ZNF618 (Zinc finger protein 618) in Homo sapiens

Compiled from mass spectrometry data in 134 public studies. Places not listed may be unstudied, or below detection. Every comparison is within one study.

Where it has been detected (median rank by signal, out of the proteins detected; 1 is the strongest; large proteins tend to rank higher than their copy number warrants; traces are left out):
* hCMEC/D3 cells | #290 of 3200 (1 study)
* iPSC-derived neuronal cells | #1000 of 7600 (1 study)
* iPSC-derived neural cells | #1400 of 8300 (1 study)
* D283 Med cells | #2700 of 9600 (1 study)
* HBLAK cells | #1600 of 2400 (1 study)
* neurons | #2600 of 5800 (1 study)
* NALM-6 cells | #3100 of 8100 (1 study)
* MAST109 cells | #3300 of 8700 (1 study)
* pluripotent stem cell-derived neurons | #2200 of 4100 (1 study)
* lentoid bodies | #3300 of 8700 (1 study)
* iPSC-derived dopaminergic neurons | #3300 of 8800 (1 study)
* double-positive cells | #2800 of 5800 (1 study)
* RCC4 cells | #2900 of 6300 (1 study)
* Mast97 cells | #3500 of 8700 (1 study)
* OVCAR-8 cells | #2900 of 6000 (1 study)
* neural progenitor cells | #3200 of 7300 (3 studies, 2900 to 4100)
* neural stem cells | #3700 of 8400 (2 studies, 3300 to 4100)
* KCNR cells | #3900 of 8700 (1 study)
* embryonic stem cells | #4100 of 9300 (2 studies, 2500 to 5800)
* cerebral organoids | #3600 of 6800 (5 studies, 1800 to 4800)
* brain organoids (Homo sapiens with Oropouche virus) | #3100 of 5200 (1 study)
* TIG-3 cells | #3500 of 6700 (1 study)
* SH-SY5Y cells | #3800 of 7500 (9 studies, middle half 3500 to 4300)
* SK-MEL-28 cells | #4600 of 11000 (1 study)
* induced neurons | #3900 of 7600 (3 studies, 2300 to 4000)
* iPSC-derived retinal pigment epithelium | #3800 of 7600 (1 study)
* THP-1 macrophages | #3800 of 7100 (1 study)
* iPSC-derived astrocytes (Homo sapiens with JC polyomavirus) | #4000 of 7600 (1 study)
* EA.hy926 cells | #4100 of 7900 (2 studies, 4000 to 4300)
* THP-1 macrophages (Homo sapiens with Vaccinia virus) | #4000 of 7200 (1 study)
* DAOY cells | #3900 of 7000 (1 study)
* Ishikawa cells | #3900 of 6800 (1 study)
* SUM159PT cells | #3600 of 5600 (1 study)
* A549 cells (Homo sapiens with Human adenovirus C serotype 5) | #3600 of 5600 (1 study)
* telencephalic organoids | #3700 of 5900 (1 study)
* THP-1 cells | #4100 of 7100 (1 study)
* K029A cells | #3900 of 6300 (1 study)
* mesangial cells | #4100 of 6800 (1 study)
* SW480 cells | #4700 of 8500 (1 study)
* CD34+ hematopoietic stem/progenitor cells | #4300 of 7000 (1 study)
* pancreatic neuroendocrine neoplasm | #4300 of 7000 (1 study)
* HAP1 cells | #5000 of 9000 (2 studies, 4000 to 6000)
* medulloblastoma | #4600 of 7700 (2 studies, 3900 to 5200)
* mesenchymal stem cells | #4100 of 6300 (1 study)
* U2OS cells | #4900 of 8700 (1 study)
* DKFZ-BT66 cells | #4000 of 5700 (1 study)
* tumor | #4100 of 6200 (1 study)
* A549 cells | #4500 of 7400 (5 studies, 3800 to 5100)
* SK-N-BE(2) cells | #4300 of 6800 (2 studies, 4200 to 4500)
* skin tumor | #4300 of 6500 (1 study)
* iPSC-derived neurons | #4800 of 8100 (3 studies, 3300 to 5000)
* VCaP cells | #4500 of 7100 (1 study)
* WM239A cells | #4500 of 7200 (1 study)
* U937 cells | #4600 of 7300 (1 study)
* RKO cells | #4600 of 7300 (1 study)
* HT-29 cells | #4700 of 7500 (1 study)
* MV4-11 cells | #4700 of 7400 (1 study)
* iPSC-derived midbrain progenitor cells | #4400 of 6700 (1 study)
* cervical squamous cell carcinoma cells | #4300 of 6300 (1 study)
* A-498 cells | #4700 of 7400 (1 study)
* fibroblasts (Homo sapiens with Human betaherpesvirus 5) | #4600 of 6900 (1 study)
* HUVEC | #5100 of 8500 (3 studies, 4100 to 6100)
* MCF7 cells | #5000 of 8000 (4 studies, 1100 to 5500)
* glioblastoma cells | #4700 of 7200 (1 study)
* melanoma cells | #4800 of 7400 (1 study)
* induced pluripotent stem cells | #5000 of 8000 (7 studies, 3800 to 5800)
* HCT116 cells | #5900 of 11000 (1 study)
* LS180 cells | #5900 of 11000 (1 study)
* Merkel cell carcinoma xenograft tumor (Homo sapiens with Mus musculus) | #5900 of 11000 (1 study)
* placenta barrier model | #4800 of 7000 (1 study)
* BE(2)-C cells | #5000 of 7400 (1 study)
* mobilized peripheral blood CD34+ cells | #5200 of 8300 (1 study)
* medulloblastoma tumor | #5300 of 8300 (1 study)
* BT-20 cells | #5200 of 8100 (1 study)
* fibroblasts (Homo sapiens with Murine respirovirus) | #5000 of 7300 (1 study)
* embryoid bodies | #5000 of 7200 (1 study)
* brain endothelial cells | #5400 of 8500 (1 study)
* fibroblasts | #5000 of 7300 (1 study)
* lung endothelial cells | #5400 of 8500 (1 study)
* IMR-90 cells | #5500 of 8500 (1 study)
* blood outgrowth endothelial cells | #5400 of 8300 (1 study)
* 1321N1 cells | #6300 of 11000 (1 study)
* kidney endothelial cells | #5700 of 8500 (1 study)
* MEL202 R625G-DEG cells | #5500 of 7900 (1 study)
* aortic endothelial cells | #5800 of 8600 (1 study)
* TT cells | #5700 of 8100 (1 study)
* Flp-In T-REx 293 cells | #5800 of 8300 (1 study)
* foreskin fibroblasts | #6100 of 9000 (1 study)
* HT-1080 cells | #6200 of 8900 (1 study)
* HEK293 cells | #6300 of 9200 (3 studies, 5300 to 6900)
* ovarian tumor | #6300 of 8900 (1 study)
* Huh7 cells | #7200 of 11000 (1 study)
* MDA-MB-468 cells | #7200 of 11000 (1 study)

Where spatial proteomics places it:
* nucleus | NCI-H1975 cells, NCI-H2009 cells, NCI-H727 cells, HEK293 cells
* nucleosol | HCC827 cells, MCF7 cells, NCI-H322 cells

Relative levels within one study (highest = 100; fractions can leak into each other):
* biliary tract cancer cell lines 100, soft tissue cancer cell lines 84, endometrium cancer cell lines 65, upper aerodigestive tract cancer cell lines 58, down to haematopoietic and lymphoid cancer cell lines 24
* HCC1187 cells 100, HCC1569 cells 52, MCF7 cells 48, HCC1937 cells 45, down to HCC70 cells 21
* HCC2157 cells 100, HCC1937 cells 65, HCC1599 cells 64, BT-549 cells 52, down to SUM185PE cells 40
* MHH-CALL-3 cells 100, NALM-6 cells 64, COG-LL-402h cells 62, REH cells 57, down to MN-60 cells 6
* MHH-CALL-3 cells 100, RCH-ACV cells 95, COG-LL-319h cells 90, LC4-1 cells 87, down to P12-ICHIKAWA cells 21
* fractions of neural stem cells: nucleus 100, whole 40, cytosol 23

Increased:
* 22Rv1 prostate cancer cells vs benign RWPE-1 cells, both in MEM [human 22Rv1 prostate cancer cells vs human RWPE-1 benign prostate epithelial cells]: quantified only in 22Rv1 (n=3)
* doxycycline-induced EWSR1-FLI1 knockdown vs untreated [human A673 Ewing sarcoma cells with doxycycline-inducible EWSR1-FLI1 shRNA]: 1.7× (n=3)
* doxycycline-induced EWSR1-FLI1 knockdown vs untreated [human CHLA-10 Ewing sarcoma cells with doxycycline-inducible EWSR1-FLI1 shRNA]: 1.6× (n=3)
* 14 days of differentiation (PBS) vs undifferentiated [human neural stem cells differentiated in culture for 14 days vs human neural stem cells in culture]: 2.2× (n=3)
* embryoid bodies vs iPSCs [embryoid bodies differentiated from human hi12 iPSCs vs human hi12 induced pluripotent stem cells]: 1.7× (n=3)
* embryoid body differentiation vs undifferentiated stem cells [embryoid bodies differentiated from human H9 embryonic stem cells vs human H9 embryonic stem cells]: 1.4× (n=3)
* doxycycline-induced EWSR1-FLI1 knockdown vs untreated [human EW-22 Ewing sarcoma cells with doxycycline-inducible EWSR1-FLI1 shRNA]: 1.7× (n=3)
* doxycycline-induced EWSR1-ERG knockdown vs untreated [human EW-3 Ewing sarcoma cells with doxycycline-inducible EWSR1-ERG shRNA]: 2.4× (n=3)
* IFNα2a vs untreated, in USP18 knockout [human HAP1 cells]: quantified only in KO + IFN (n=3)
* gefitinib-resistant HCC827/GR vs parental HCC827 [human HCC827 lung adenocarcinoma cells]: quantified only in GR resistant (n=3)
* Ngn2-induced neurons (18 days) vs hiPSCs [human hiPSC-derived Ngn2-induced neurons vs human hiPSCs]: 2.8× (n=2)
* day 2 vs day 0 of neuronal differentiation [H9 human embryonic stem cells differentiating into induced neurons by NGN2 induction]: 1.6× (n=2)
* day 4 vs day 0 of neuronal differentiation [H9 human embryonic stem cells differentiating into induced neurons by NGN2 induction]: 1.7× (n=2)
* day 6 vs day 0 of neuronal differentiation [H9 human embryonic stem cells differentiating into induced neurons by NGN2 induction]: 2.2× (n=2)
* day 8 vs day 0 of neuronal differentiation [H9 human embryonic stem cells differentiating into induced neurons by NGN2 induction]: 2.7× (n=2); this study has 2 more such comparisons
* day 7 of neuronal induction vs undifferentiated iPSCs [human iPSC-derived cells carrying doxycycline-inducible NGN2, cultured feeder-free]: 2.4× (n=3)
* day 14 of neuronal induction vs undifferentiated iPSCs [human iPSC-derived cells carrying doxycycline-inducible NGN2, cultured feeder-free]: 2× (n=3)
* day 3 of neuronal differentiation vs undifferentiated iPSCs [human KOLF2.1J iPSCs differentiated into neurons in culture]: 2.3× (n=5)
* day 7 of neuronal differentiation vs undifferentiated iPSCs [human KOLF2.1J iPSCs differentiated into neurons in culture]: 3× (n=5)
* day 10 of neuronal differentiation vs undifferentiated iPSCs [human KOLF2.1J iPSCs differentiated into neurons in culture]: 2.9× (n=5)
* day 14 of neuronal differentiation vs undifferentiated iPSCs [human KOLF2.1J iPSCs differentiated into neurons in culture]: 2.2× (n=5)
* day 21 of neuronal differentiation vs undifferentiated iPSCs [human KOLF2.1J iPSCs differentiated into neurons in culture]: 1.7× (n=5)
* day 3 vs day 0 of doxycycline-induced NGN3 differentiation [human NGN3-inducible iPSC-derived neurons (NGN3m line) differentiated in culture]: 5.2× (n=3)
* day 5 vs day 0 of doxycycline-induced NGN3 differentiation [human NGN3-inducible iPSC-derived neurons (NGN3m line) differentiated in culture]: 3.1× (n=3)
* differentiation day 1 (24 h) vs proliferating myoblasts (day -1) [immortalized human KM155C25 skeletal muscle satellite cells]: 1.6× (n=3)
* differentiation day 2 (48 h) vs proliferating myoblasts (day -1) [immortalized human KM155C25 skeletal muscle satellite cells]: 2× (n=3)
* differentiation day 3 (72 h) vs proliferating myoblasts (day -1) [immortalized human KM155C25 skeletal muscle satellite cells]: 2× (n=3)
* differentiation day 4 (96 h) vs proliferating myoblasts (day -1) [immortalized human KM155C25 skeletal muscle satellite cells]: 1.8× (n=3)
* LNCaP prostate cancer cells vs benign RWPE-1 cells, both in MEM [human LNCaP prostate cancer cells vs human RWPE-1 benign prostate epithelial cells]: quantified only in LNCaP (n=3)
* large cell neuroendocrine carcinoma vs adenocarcinoma [early-stage non-small cell lung cancer tumours]: 1.6× (n=10)
* TGF-β1 vs untreated [human LX-2 hepatic stellate cell line lysates]: 1.8× (n=6)
* day 3 vs day 0 of neuronal induction, 2D culture [human ReNcell neural stem cells differentiated into neurons]: 1.8× (n=2)
* day 8 vs day 0 of neuronal induction, 2D culture [human ReNcell neural stem cells differentiated into neurons]: 1.3× (n=2)
* differentiated vs undifferentiated, wild type [human SH-SY5Y neuroblastoma cells]: 1.6× (n=3)
* 4 days vs 0 min of differentiation [human pluripotent stem cells differentiating into cerebral organoids]: 1.4× (n=4)
* 8 days vs 0 min of differentiation [human pluripotent stem cells differentiating into cerebral organoids]: 1.5× (n=4)

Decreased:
* covalent PIN1 inhibitor CL41 vs DMSO [cultured human cells]: 1.9× (n=2)
* covalent PIN1 inhibitor CL71 vs DMSO [cultured human cells]: 1.5× (n=2)
* BRG1 knockout after 8 months vs early time point [human HCT116 colorectal cancer cells]: 2× (n=2)
* auxin-induced UPF1 depletion (18 h) vs DMSO [human HCT116 cells with auxin-inducible degron-tagged UPF1]: 1.6× (n=5)
* auxin-induced UPF1 depletion (24 h) vs DMSO [human HCT116 cells with auxin-inducible degron-tagged UPF1]: 1.9× (n=4)
* MG132 vs DMSO in complete medium [human HEK293T cells]: 1.8× (n=4)
* MG132 vs DMSO in cysteine-free medium [human HEK293T cells]: 2.2× (n=4)
* narciclasine (24 h) vs DMSO [human HMC3 microglial cells]: 2.6× (n=3)
* replicative senescent vs proliferative [total lysate of human IMR90 lung fibroblasts]: 1.5× (n=4)
* Inflachromene (5 days) vs untreated [proliferative early-passage human IMR90 lung fibroblasts]: 2× (n=3)
* DMAG-17 (3 days) vs untreated [proliferative early-passage human IMR90 lung fibroblasts]: 2.9× (n=3)
* day 60 vs day 5 of maturation, cTnC D65A mutant [human iPSC-derived cardiomyocytes]: 13× (n=3)
* day 5 vs day 3 of doxycycline-induced NGN3 differentiation [human NGN3-inducible iPSC-derived neurons (NGN3m line) differentiated in culture]: 1.5× (n=3)
* imatinib-resistant ImR vs parental K562, both drug-free [human K562 chronic myeloid leukemia cells and their imatinib-resistant derivative ImR]: 1.9× (n=4)
* compound T (48 h) vs DMSO [human LNCaP cells]: 1.6× (n=3)
* long-term estrogen-deprived (LTED) vs parental, both serum-starved and unstimulated [human MCF7 breast cancer cells]: 4.3× (n=3)
* long-term estrogen-deprived (LTED) cells in their own estrogen-free medium vs parental cells in normal medium [human MCF7 breast cancer cells]: quantified only in parental (n=3)
* day 120 vs day 40 in hSYN1::dTomato+ neurons [hSYN1::dTomato-positive cells FACS-sorted from telencephalic organoids grown from human H9 dual reporter stem cells]: 1.9× (n=3)
* day 59 duct-like organoids vs day 13 pancreatic progenitors [pancreatic cells differentiated in vitro from human embryonic stem cell line HUES8]: 1.7× (n=3)
* day 18 vs day 0 of neuronal induction, 3D culture [human ReNcell neural stem cells differentiated into neurons]: 1.3× (n=2)
* acidic pH 6.4 vs pH 7.4, both in hypoxia [human SW1222 colorectal cancer cells]: 1.7× (n=3)
* H2O2 (20 min) vs untreated [chromatin fraction of human U2OS cells]: 1.6× (n=4)
* H2O2 (60 min) vs untreated [chromatin fraction of human U2OS cells]: 2× (n=4)

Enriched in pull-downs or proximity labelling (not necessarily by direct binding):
* IRF9-TurboID vs TurboID-GFP, both with IFN-α2 for 20 min [streptavidin pull-downs of biotinylated proteins from human MRC-5/hTERT lung fibroblasts expressing TurboID fusions]: quantified only in IRF9 20 min (n=3)
* IRF9-TurboID vs TurboID-GFP, both with IFN-α2 for 120 min [streptavidin pull-downs of biotinylated proteins from human MRC-5/hTERT lung fibroblasts expressing TurboID fusions]: quantified only in IRF9 120 min (n=3)

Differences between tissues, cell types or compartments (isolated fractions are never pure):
* nucleus vs whole cell input [human neural stem cells]: 2.5× higher (n=4)
* nucleus vs cytosol [human neural stem cells]: 4.2× higher (n=4)
* hSYN1::dTomato+ neurons vs SOX2::EGFP+ progenitors at day 60 [Homo sapiens]: 1.3× lower (n=3)

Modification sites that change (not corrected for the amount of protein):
* K195 acetylation (Q5T7W0): MS-275 (3 µM, 24 h) vs untreated [human HAP1 cells]: 1.4× lower (n=3)
* K322 acetylation (Q5T7W0): MS-275 (3 µM, 24 h) vs untreated [human HAP1 cells]: 1.4× higher (n=3)
* K322 acetylation (Q5T7W0): HDAC2 knockout with catalytically inactive HDAC2 vs wild type [human HAP1 cells]: 2.4× higher (n=3)
* K851 acetylation (Q5T7W0): MS-275 (3 µM, 6 h) vs untreated [human HAP1 cells]: 1.3× higher (n=3)
* K851 acetylation (Q5T7W0): MS-275 (3 µM, 24 h) vs untreated [human HAP1 cells]: 1.3× higher (n=3)
* K851 acetylation (Q5T7W0): HDAC2 knockout with catalytically inactive HDAC2 vs wild type [human HAP1 cells]: 2.2× higher (n=3)
* S176 phosphorylation (Q5T7W0): DYRK1A(WT)-SFB overexpression vs parental [human RPE-1 retinal pigment epithelial cells]: 3.9× lower (n=4)
* S176 phosphorylation (Q5T7W0): kinase-dead DYRK1A(K188R)-SFB vs wild-type DYRK1A-SFB overexpression [human RPE-1 retinal pigment epithelial cells]: 2.9× higher (n=4)
* S176 phosphorylation (Q5T7W0): 4 days vs 0 min of differentiation [human pluripotent stem cells differentiating into cerebral organoids]: 1.4× higher (n=4)
* S176 phosphorylation (Q5T7W0): 8 days vs 0 min of differentiation [human pluripotent stem cells differentiating into cerebral organoids]: 1.9× higher (n=4)
* S216 phosphorylation (Q5T7W0): okadaic acid vs untreated [human retinal pigment epithelial cells]: 1.3× higher (n=3)
* S216 phosphorylation (Q5T7W0): DYRK1A(WT)-SFB overexpression vs parental [human RPE-1 retinal pigment epithelial cells]: 2.4× lower (n=4)
* S216 phosphorylation (Q5T7W0): kinase-dead DYRK1A(K188R)-SFB vs wild-type DYRK1A-SFB overexpression [human RPE-1 retinal pigment epithelial cells]: 1.4× higher (n=4)
* S216 phosphorylation (Q5T7W0): 4 days vs 0 min of differentiation [human pluripotent stem cells differentiating into cerebral organoids]: 1.4× higher (n=4)
* S216 phosphorylation (Q5T7W0): 8 days vs 0 min of differentiation [human pluripotent stem cells differentiating into cerebral organoids]: 1.7× higher (n=4)
* S354 phosphorylation (Q5T7W0): DYRK1A(WT)-SFB overexpression vs parental [human RPE-1 retinal pigment epithelial cells]: 2.8× lower (n=4)
* S354 phosphorylation (Q5T7W0): kinase-dead DYRK1A(K188R)-SFB vs wild-type DYRK1A-SFB overexpression [human RPE-1 retinal pigment epithelial cells]: 2.5× higher (n=4)
* S354 phosphorylation (Q5T7W0): 4 days vs 0 min of differentiation [human pluripotent stem cells differentiating into cerebral organoids]: 1.8× higher (n=4)
* S354 phosphorylation (Q5T7W0): 8 days vs 0 min of differentiation [human pluripotent stem cells differentiating into cerebral organoids]: 1.9× higher (n=4)